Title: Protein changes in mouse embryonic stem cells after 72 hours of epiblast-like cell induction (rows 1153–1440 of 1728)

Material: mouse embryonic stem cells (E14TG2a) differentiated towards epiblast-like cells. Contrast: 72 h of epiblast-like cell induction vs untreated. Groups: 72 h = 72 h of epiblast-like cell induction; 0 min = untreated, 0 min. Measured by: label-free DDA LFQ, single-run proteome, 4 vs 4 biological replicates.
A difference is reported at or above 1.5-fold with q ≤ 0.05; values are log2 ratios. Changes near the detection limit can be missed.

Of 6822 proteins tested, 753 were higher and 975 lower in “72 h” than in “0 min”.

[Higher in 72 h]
Gene name	Protein	Log2 fold change	Consistent replicates
Med14	Mediator of RNA polymerase II transcription subunit 14	+0.8	4/4
Sord	Sorbitol dehydrogenase	+0.8	4/4
Gmps	GMP synthase [glutamine-hydrolyzing]	+0.8	4/4
Aldh1b1	Aldehyde dehydrogenase X, mitochondrial	+0.8	4/4
Nsun5	28S rRNA (cytosine-C(5))-methyltransferase	+0.8	4/4
Mapkapk3	MAP kinase-activated protein kinase 3	+0.8	4/4
Tmbim6	Bax inhibitor 1	+0.8	4/4
Cnot6	CCR4-NOT transcription complex subunit 6	+0.8	2/2
Kpna2	Importin subunit alpha-1	+0.8	4/4
Epb41l3	Band 4.1-like protein 3	+0.7	4/4
Xpo4	Exportin-4	+0.7	4/4
Tpm4	Tropomyosin alpha-4 chain	+0.7	4/4
Tmem205	Transmembrane protein 205	+0.7	4/4
Nle1	Notchless protein homolog 1	+0.7	4/4
Desi1	Desumoylating isopeptidase 1	+0.7	4/4
Ppp2r1b	Serine/threonine-protein phosphatase 2A 65 kDa regulatory subunit A beta isoform	+0.7	4/4
Clic4	Chloride intracellular channel protein 4	+0.7	4/4
Skp2	S-phase kinase-associated protein 2	+0.7	4/4
Mvd	Diphosphomevalonate decarboxylase	+0.7	4/4
Gtf2i	General transcription factor II-I	+0.7	4/4
Pank4	4'-phosphopantetheine phosphatase	+0.7	4/4
Actn4	Alpha-actinin-4	+0.7	4/4
Rps27l	Small ribosomal subunit protein eS27-like	+0.7	4/4
Rhog	Rho-related GTP-binding protein RhoG	+0.7	4/4
Ecpas	Proteasome adapter and scaffold protein ECM29	+0.7	4/4
Gse1	Genetic suppressor element 1	+0.7	4/4
G6pdx	Glucose-6-phosphate 1-dehydrogenase X	+0.7	4/4
Asrgl1	Isoaspartyl peptidase/L-asparaginase	+0.7	4/4
Eme1	Structure-specific endonuclease subunit EME1	+0.7	4/4
Nif3l1	NIF3-like protein 1	+0.7	4/4
Mtcl1	Microtubule cross-linking factor 1	+0.7	4/4
Nmd3	60S ribosomal export protein NMD3	+0.7	4/4
Slc12a9	Solute carrier family 12 member 9	+0.7	4/4
Cdk2ap1	Cyclin-dependent kinase 2-associated protein 1	+0.7	4/4
Rbpms2	RNA-binding protein with multiple splicing 2	+0.7	4/4
Nob1	RNA-binding protein NOB1	+0.7	4/4
Ubr7	Putative E3 ubiquitin-protein ligase UBR7	+0.7	4/4
Psmg2	Proteasome assembly chaperone 2	+0.7	4/4
Pold1	DNA polymerase delta catalytic subunit	+0.7	4/4
Rhob	Rho-related GTP-binding protein RhoB	+0.7	4/4
Slc39a10	Zinc transporter ZIP10	+0.7	4/4
Lyplal1	Lysophospholipase-like protein 1	+0.7	4/4
Mipep	Mitochondrial intermediate peptidase	+0.7	4/4
Mbtd1	MBT domain-containing protein 1	+0.7	4/4
Ide	Insulin-degrading enzyme	+0.7	4/4
Mnd1	Meiotic nuclear division protein 1 homolog	+0.7	4/4
Bcl7c	B-cell CLL/lymphoma 7 protein family member C	+0.7	4/4
Gspt1	Eukaryotic peptide chain release factor GTP-binding subunit ERF3A	+0.7	4/4
Dnttip1	Deoxynucleotidyltransferase terminal-interacting protein 1	+0.7	4/4
Znhit6	Box C/D snoRNA protein 1	+0.7	4/4
Gsk3a	Glycogen synthase kinase-3 alpha	+0.7	4/4
Ece2	Endothelin-converting enzyme 2	+0.7	4/4
Tmem237	Transmembrane protein 237	+0.7	4/4
Abcf1	ATP-binding cassette sub-family F member 1	+0.7	4/4
Med25	Mediator of RNA polymerase II transcription subunit 25	+0.7	4/4
Mrm3	rRNA methyltransferase 3, mitochondrial	+0.7	4/4
Bud23	18S rRNA (guanine-N(7))-methyltransferase	+0.7	4/4
Mex3a	Mex3 RNA binding family member A	+0.7	4/4
Hspa14	Heat shock 70 kDa protein 14	+0.7	4/4
Utp14b	U3 small nucleolar RNA-associated protein 14 homolog B	+0.7	4/4
Ppip5k2	Inositol hexakisphosphate and diphosphoinositol-pentakisphosphate kinase	+0.7	4/4
Ascc1	Activating signal cointegrator 1 complex subunit 1	+0.7	4/4
Prdx6	Peroxiredoxin-6	+0.7	4/4
Fbxl19	F-box/LRR-repeat protein 19	+0.7	4/4
Pcbp3	Poly(rC)-binding protein 3	+0.7	4/4
Exog	Nuclease EXOG, mitochondrial	+0.7	4/4
Cetn2	Centrin-2	+0.7	4/4
Mark3	MAP/microtubule affinity-regulating kinase 3	+0.7	4/4
Fam111a	Serine protease FAM111A	+0.7	4/4
Usp15	Ubiquitin carboxyl-terminal hydrolase 15	+0.7	4/4
Pawr	PRKC apoptosis WT1 regulator protein	+0.7	4/4
Pafah1b1	Platelet-activating factor acetylhydrolase IB subunit beta	+0.7	4/4
Pla2g6	85/88 kDa calcium-independent phospholipase A2	+0.7	4/4
Nol12	Nucleolar protein 12	+0.7	4/4
Lsg1	Large subunit GTPase 1 homolog	+0.7	4/4
Rtkn2	Rhotekin-2	+0.7	4/4
Scrn1	Secernin-1	+0.7	4/4
Cyp51a1	Lanosterol 14-alpha demethylase	+0.7	4/4
Gnas	Guanine nucleotide-binding protein G(s) subunit alpha isoforms short	+0.7	4/4
Tube1	Tubulin epsilon chain	+0.7	4/4
Plec	Plectin	+0.7	4/4
Riok2	Serine/threonine-protein kinase RIO2	+0.7	4/4
Ankrd27	Ankyrin repeat domain-containing protein 27	+0.7	4/4
Rrp36	Ribosomal RNA processing protein 36 homolog	+0.7	4/4
Txnl4a	Thioredoxin-like protein 4A	+0.7	4/4
Arl2	ADP-ribosylation factor-like protein 2	+0.7	4/4
Fkbp1a	Peptidyl-prolyl cis-trans isomerase FKBP1A	+0.7	4/4
Rab2a	Ras-related protein Rab-2A	+0.7	4/4
Aen	Apoptosis-enhancing nuclease	+0.7	4/4
Wdr74	WD repeat-containing protein 74	+0.7	4/4
Kdsr	3-ketodihydrosphingosine reductase	+0.7	4/4
Aagab	Alpha- and gamma-adaptin-binding protein p34	+0.7	4/4
Ecsit	Evolutionarily conserved signaling intermediate in Toll pathway, mitochondrial	+0.7	4/4
Vps26b	Vacuolar protein sorting-associated protein 26B	+0.7	4/4
Lancl2	LanC-like protein 2	+0.7	4/4
Supt6h	Transcription elongation factor SPT6	+0.7	4/4
Afdn	Afadin	+0.7	4/4
Gpatch4	G patch domain-containing protein 4	+0.7	4/4
Gapvd1	GTPase-activating protein and VPS9 domain-containing protein 1	+0.7	4/4
Spats2	Spermatogenesis-associated serine-rich protein 2	+0.7	4/4
Impdh1	Inosine-5'-monophosphate dehydrogenase 1	+0.7	4/4
Rexo2	Oligoribonuclease, mitochondrial	+0.6	4/4
Ska1	SKA complex subunit 1	+0.6	4/4
Tango6	Transport and Golgi organization protein 6 homolog	+0.6	4/4
Pold3	DNA polymerase delta subunit 3	+0.6	4/4
Castor1	Cytosolic arginine sensor for mTORC1 subunit 1	+0.6	4/4
Psmg1	Proteasome assembly chaperone 1	+0.6	4/4
Yap1	Transcriptional coactivator YAP1	+0.6	4/4
Psme2	Proteasome activator complex subunit 2	+0.6	4/4
Ddx21	Nucleolar RNA helicase 2	+0.6	4/4
Ehmt1	Histone-lysine N-methyltransferase EHMT1	+0.6	4/4
Reep5	Receptor expression-enhancing protein 5	+0.6	4/4
Taf1d	TATA box-binding protein-associated factor RNA polymerase I subunit D	+0.6	3/3
Itfg2	KICSTOR complex protein ITFG2	+0.6	4/4
Dimt1	Dimethyladenosine transferase	+0.6	4/4
Armc6	Armadillo repeat-containing protein 6	+0.6	4/4
Armt1	Damage-control phosphatase ARMT1	+0.6	4/4
Tmem209	Transmembrane protein 209	+0.6	4/4
Maco1	Macoilin	+0.6	4/4
Cep43	Centrosomal protein 43	+0.6	4/4
Knstrn	Small kinetochore-associated protein	+0.6	4/4
Ifrd2	Interferon-related developmental regulator 2	+0.6	4/4
Reep6	Receptor expression-enhancing protein 6	+0.6	4/4
Q9D937	Uncharacterized protein C11orf98 homolog	+0.6	4/4
Nfxl1	Nuclear transcription factor, X-box binding-like 1	+0.6	4/4
Kars1	Lysine--tRNA ligase	+0.6	4/4
Aktip	AKT-interacting protein	+0.6	4/4
Kctd5	BTB/POZ domain-containing protein KCTD5	+0.6	4/4
Otud7b	OTU domain-containing protein 7B	+0.6	4/4
Isoc1	Isochorismatase domain-containing protein 1	+0.6	4/4
Wdr55	WD repeat-containing protein 55	+0.6	4/4
Top2a	DNA topoisomerase 2-alpha	+0.6	4/4
Brix1	Ribosome biogenesis protein BRX1 homolog	+0.6	4/4
Cep97	Centrosomal protein of 97 kDa	+0.6	4/4
Prkra	Interferon-inducible double-stranded RNA-dependent protein kinase activator A	+0.6	4/4
Rps6kb1	Ribosomal protein S6 kinase beta-1	+0.6	4/4
Naa20	N-alpha-acetyltransferase 20	+0.6	4/4
Wrnip1	ATPase WRNIP1	+0.6	4/4
Gars1	Glycine--tRNA ligase	+0.6	4/4
Pbrm1	Protein polybromo-1	+0.6	4/4
Dapk3	Death-associated protein kinase 3	+0.6	4/4
Pard3	Partitioning defective 3 homolog	+0.6	4/4
Hmgxb4	High mobility group protein 2-like 1	+0.6	4/4
Arid4b	AT-rich interactive domain-containing protein 4B	+0.6	4/4

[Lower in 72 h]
Symbol	Protein	Log2 fold change	Consistent replicates
Niban1	Protein Niban 1	-1.0	4/4
Snrnp35	U11/U12 small nuclear ribonucleoprotein 35 kDa protein	-1.0	3/3
Syap1	Synapse-associated protein 1	-1.0	2/2
Vma22	Vacuolar ATPase assembly protein VMA22	-1.0	4/4
Szt2	KICSTOR complex protein SZT2	-1.0	4/4
Usp9x	Ubiquitin carboxyl-terminal hydrolase 9X	-1.0	4/4
Wdr91	WD repeat-containing protein 91	-0.9	4/4
Septin9	Septin-9	-0.9	4/4
Ndufaf5	Arginine-hydroxylase NDUFAF5, mitochondrial	-0.9	4/4
Lrch3	DISP complex protein LRCH3	-0.9	3/3
Myo10	Unconventional myosin-X	-0.9	4/4
Lrch4	Leucine-rich repeat and calponin homology domain-containing protein 4	-0.9	4/4
Pc	Pyruvate carboxylase, mitochondrial	-0.9	4/4
Tmx2	Thioredoxin-related transmembrane protein 2	-0.9	4/4
Acbd5	Acyl-CoA-binding domain-containing protein 5	-0.9	3/3
Actn1	Alpha-actinin-1	-0.9	4/4
Zfp1005	Zinc finger protein 1005	-0.9	4/4
Ptpn6	Tyrosine-protein phosphatase non-receptor type 6	-0.9	4/4
Ssna1	Microtubule nucleation factor SSNA1	-0.9	4/4
Cdt1	DNA replication factor Cdt1	-0.9	4/4
Map2k3	Dual specificity mitogen-activated protein kinase kinase 3	-0.9	4/4
Stag1	Cohesin subunit SA	-0.9	4/4
Tada3	Transcriptional adapter 3	-0.9	4/4
Znf428	Zinc finger protein 428	-0.9	4/4
Lzic	Protein LZIC	-0.9	4/4
Cdc37l1	Hsp90 co-chaperone Cdc37-like 1	-0.9	4/4
Man2a1	Alpha-mannosidase 2	-0.9	4/4
Etnk1	Ethanolamine kinase 1	-0.9	4/4
Csrp1	Cysteine and glycine-rich protein 1	-0.9	4/4
Zfp809	Zinc finger protein 809	-0.9	2/2
Wdtc1	WD and tetratricopeptide repeats protein 1	-0.9	4/4
Vhl	von Hippel-Lindau disease tumor suppressor	-0.9	4/4
Cyfip2	Cytoplasmic FMR1-interacting protein 2	-0.9	4/4
Nt5c3b	7-methylguanosine phosphate-specific 5'-nucleotidase	-0.9	4/4
Raet1a/Raet1b	Retinoic acid early-inducible protein 1-alpha	-0.9	4/4
Sfxn2	Sideroflexin-2	-0.9	4/4
Yipf3	Protein YIPF3	-0.9	4/4
Lasp1	LIM and SH3 domain protein 1	-0.9	4/4
Lpcat3	Lysophospholipid acyltransferase 5	-0.9	4/4
Commd2	COMM domain-containing protein 2	-0.9	4/4
Cndp2	Cytosolic non-specific dipeptidase	-0.9	4/4
Apip	Methylthioribulose-1-phosphate dehydratase	-0.9	4/4
Asns	Asparagine synthetase [glutamine-hydrolyzing]	-0.9	4/4
Nudt4	Diphosphoinositol polyphosphate phosphohydrolase 2	-0.9	4/4
Plcb3	1-phosphatidylinositol 4,5-bisphosphate phosphodiesterase beta-3	-0.9	4/4
Flcn	Folliculin	-0.9	4/4
Usp45	Ubiquitin carboxyl-terminal hydrolase 45	-0.9	4/4
Ndufv3	NADH:ubiquinone oxidoreductase core subunit V3	-0.9	4/4
Lamp2	Lysosome-associated membrane glycoprotein 2	-0.9	4/4
Stk38	Serine/threonine-protein kinase 38	-0.9	4/4
Fadd	FAS-associated death domain protein	-0.9	2/2
Uggt1	UDP-glucose:glycoprotein glucosyltransferase 1	-0.9	4/4
Naxe	NAD(P)H-hydrate epimerase	-0.9	4/4
Afap1	Actin filament-associated protein 1	-0.9	4/4
Dock5	Dedicator of cytokinesis protein 5	-0.9	4/4
Pex5	Peroxisomal targeting signal 1 receptor	-0.9	4/4
Keap1	Kelch-like ECH-associated protein 1	-0.9	3/3
Sirt1	NAD-dependent protein deacetylase sirtuin-1	-0.9	4/4
Eed	Polycomb protein EED	-0.9	4/4
Hp1bp3	Heterochromatin protein 1-binding protein 3	-0.9	4/4
Ranbp17	Ran-binding protein 17	-0.9	4/4
Rnaseh2b	Ribonuclease H2 subunit B	-0.9	4/4
Taf6l	TAF6-like RNA polymerase II p300/CBP-associated factor-associated factor 65 kDa subunit 6L	-0.9	4/4
Tcirg1	V-type proton ATPase subunit a	-0.9	4/4
Dmd	Dystrophin	-0.9	4/4
Pepd	Xaa-Pro dipeptidase	-0.9	4/4
Cbs	Cystathionine beta-synthase	-0.9	4/4
Klhl42	Kelch-like protein 42	-0.9	4/4
Znf655	Zinc finger protein 655	-0.9	4/4
Aggf1	Angiogenic factor with G patch and FHA domains 1	-0.9	2/2
Asah1	Acid ceramidase	-0.9	4/4
Eef2k	Eukaryotic elongation factor 2 kinase	-0.9	4/4
Ndufa4	Cytochrome c oxidase subunit NDUFA4	-0.9	4/4
Tor1aip2	Torsin-1A-interacting protein 2	-0.9	4/4
Mpv17	Mitochondrial inner membrane protein Mpv17	-0.9	4/4
Fstl1	Follistatin-related protein 1	-0.9	2/2
Cenpt	Centromere protein T	-0.9	4/4
Prr14l	Proline rich 14-like	-0.9	4/4
Hint2	Adenosine 5'-monophosphoramidase HINT2	-0.9	4/4
Sdf4	45 kDa calcium-binding protein	-0.9	4/4
N4bp2	NEDD4-binding protein 2-like 2	-0.9	4/4
Smad2	Mothers against decapentaplegic homolog 2	-0.9	4/4
Aup1	Lipid droplet-regulating VLDL assembly factor AUP1	-0.9	4/4
Tmem256	Transmembrane protein 256	-0.9	4/4
Atp6v1c1	V-type proton ATPase subunit C 1	-0.8	4/4
Ccny	Cyclin-Y	-0.8	4/4
Zfp64	Zinc finger protein 64	-0.8	3/3
Qki	KH domain-containing RNA-binding protein QKI	-0.8	4/4
Pkp4	Plakophilin-4	-0.8	4/4
Strn	Striatin	-0.8	4/4
Anp32a	Acidic leucine-rich nuclear phosphoprotein 32 family member A	-0.8	4/4
B3galt6	Beta-1,3-galactosyltransferase 6	-0.8	4/4
Hadh	Hydroxyacyl-coenzyme A dehydrogenase, mitochondrial	-0.8	4/4
Bet1l	BET1-like protein	-0.8	3/3
Ppp1r21	Protein phosphatase 1 regulatory subunit 21	-0.8	4/4
Pex13	Peroxisomal membrane protein PEX13	-0.8	2/2
Ergic1	Endoplasmic reticulum-Golgi intermediate compartment protein 1	-0.8	4/4
Galk2	N-acetylgalactosamine kinase	-0.8	4/4
Ripk1	Receptor-interacting serine/threonine-protein kinase 1	-0.8	4/4
Bid	BH3-interacting domain death agonist	-0.8	4/4
Atp7a	Copper-transporting ATPase 1	-0.8	4/4
Slc25a15	Mitochondrial ornithine transporter 1	-0.8	4/4
Slc9a1	Sodium/hydrogen exchanger 1	-0.8	4/4
Ezh2	Histone-lysine N-methyltransferase EZH2	-0.8	4/4
Stt3a	Dolichyl-diphosphooligosaccharide--protein glycosyltransferase subunit STT3A	-0.8	4/4
Abhd10	Palmitoyl-protein thioesterase ABHD10, mitochondrial	-0.8	4/4
Zbtb11	Zinc finger and BTB domain-containing protein 11	-0.8	4/4
Kank4	KN motif and ankyrin repeat domain-containing protein 4	-0.8	2/2
Dsg2	Desmoglein-2	-0.8	4/4
Q6PIU9	Uncharacterized protein FLJ45252 homolog	-0.8	4/4
Faim	Fas apoptotic inhibitory molecule 1	-0.8	4/4
Chmp5	Charged multivesicular body protein 5	-0.8	4/4
Rnaseh2a	Ribonuclease H2 subunit A	-0.8	4/4
Sgo1	Shugoshin 1	-0.8	3/3
Smg7	Nonsense-mediated mRNA decay factor SMG7	-0.8	4/4
Ergic3	Endoplasmic reticulum-Golgi intermediate compartment protein 3	-0.8	4/4
Cdkn2aipnl	CDKN2AIP N-terminal-like protein	-0.8	4/4
Ist1	IST1 homolog	-0.8	4/4
Ppox	Protoporphyrinogen oxidase	-0.8	4/4
Helb	DNA helicase B	-0.8	4/4
Dido1	Death-inducer obliterator 1	-0.8	4/4
Dync1li2	Cytoplasmic dynein 1 light intermediate chain 2	-0.8	4/4
Srxn1	Sulfiredoxin-1	-0.8	4/4
Fdx1	Adrenodoxin, mitochondrial	-0.8	4/4
Zcchc8	Zinc finger CCHC domain-containing protein 8	-0.8	4/4
Pdxk	Pyridoxal kinase	-0.8	4/4
Xpnpep1	Xaa-Pro aminopeptidase 1	-0.8	4/4
Arvcf	Splicing regulator ARVCF	-0.8	4/4
Cuta	Protein CutA	-0.8	4/4
Sec14l1	SEC14-like protein 1	-0.8	4/4
Lpin1	Phosphatidate phosphatase LPIN1	-0.8	4/4
Hibadh	3-hydroxyisobutyrate dehydrogenase, mitochondrial	-0.8	4/4
Aldh16a1	Aldehyde dehydrogenase family 16 member A1	-0.8	4/4
Usp46	Ubiquitin carboxyl-terminal hydrolase 46	-0.8	4/4
Xxylt1	Xyloside xylosyltransferase 1	-0.8	4/4
Grb2	Growth factor receptor-bound protein 2	-0.8	4/4
Cars2	Probable cysteine--tRNA ligase, mitochondrial	-0.8	4/4
Commd4	COMM domain-containing protein 4	-0.8	4/4
Pycard	Apoptosis-associated speck-like protein containing a CARD	-0.8	4/4
Itga5	Integrin alpha-5	-0.8	4/4
Snx30	Sorting nexin-30	-0.8	4/4
Zgpat	Zinc finger CCCH-type with G patch domain-containing protein	-0.8	4/4
Enoph1	Enolase-phosphatase E1	-0.8	4/4
Ndrg1	Protein NDRG1	-0.8	4/4